== SUC2, Invertase 2 in Saccharomyces cerevisiae [P00724] ==

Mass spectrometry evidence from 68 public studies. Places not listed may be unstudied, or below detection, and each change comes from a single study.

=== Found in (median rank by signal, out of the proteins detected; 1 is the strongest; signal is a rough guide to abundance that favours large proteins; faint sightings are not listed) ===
meiotic cells	no. 590 of 2600 (1 study)
cultured cells	no. 1100 of 3000 (62 studies, middle half 710 to 1800)
colonies	no. 1300 of 2500 (1 study)

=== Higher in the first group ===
37 °C for 60 min vs 25 °C, Hsf1-depleted Msn2/4-deleted cells, in Saccharomyces cerevisiae cells: 2.9× (n=3)
2 h glycerol at 37°C vs glucose, wild type, in Saccharomyces cerevisiae BY4741 cells: 8.5× (n=4)
ethanol vs glucose as carbon source, wild type, in Saccharomyces cerevisiae cells: 1.8× (n=4)
prior heat shock vs no heat shock, 1 h glucose starvation, in haploid Saccharomyces cerevisiae cells grown in SCD medium: 2.8× (n=4)
prior heat shock vs no heat shock, 20 h glucose starvation, in haploid Saccharomyces cerevisiae cells grown in SCD medium: 2.3× (n=4)

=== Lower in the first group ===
24 h vs start of fermentation, in Saccharomyces cerevisiae yeast cells in beer fermentation: 25× (n=2)
nitrogen limitation (C/N 30) vs carbon limitation, in Saccharomyces cerevisiae chemostat cultures at dilution rate 0.2 per hour: 4.5× (n=2)
nitrogen limitation (C/N 50) vs carbon limitation, in Saccharomyces cerevisiae chemostat cultures at dilution rate 0.2 per hour: 5.5× (n=2)
nitrogen limitation (C/N 115) vs carbon limitation, in Saccharomyces cerevisiae chemostat cultures at dilution rate 0.2 per hour: 3.9× (n=2)
two-compartment scale-down system with glucose gradients vs single well-mixed chemostat, in glucose-limited chemostat cultures of Saccharomyces cerevisiae CEN.PK113-7D: 1.8× (n=18)
Zeocin vs untreated, in wild-type cells, in chromatin fraction of alpha-factor G1-arrested Saccharomyces cerevisiae cells: 2× (n=3)
2 h recovery vs YPE growth, wild type, in Saccharomyces cerevisiae cells: 1.8× (n=3)
shaking vs static culture, in Saccharomyces cerevisiae yeast cells grown in YPD medium: 13× (n=3)

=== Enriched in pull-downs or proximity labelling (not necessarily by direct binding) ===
wild-type uS5-FTP pull-down vs FTP alone, in FTP affinity purifications from Saccharomyces cerevisiae cells: quantified only in uS5 wild type (n=4)